ACADS – Acyl-CoA dehydrogenase short chain, Canis lupus [F1PLG8]

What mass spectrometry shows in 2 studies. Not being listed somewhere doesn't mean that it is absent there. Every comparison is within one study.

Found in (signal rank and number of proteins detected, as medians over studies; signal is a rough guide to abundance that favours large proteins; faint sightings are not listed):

* endothelial colony-forming cells [rank 3100 of 7200 (1 study)]

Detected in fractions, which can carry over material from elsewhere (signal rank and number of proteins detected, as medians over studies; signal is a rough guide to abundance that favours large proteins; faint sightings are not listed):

* cecum, mucus [rank 720 of 2700 (1 study)]
* jejunum, mucus [rank 820 of 3500 (1 study)]
* duodenum, mucus [rank 870 of 3300 (1 study)]
* distal colon, mucus [rank 1100 of 3600 (1 study)]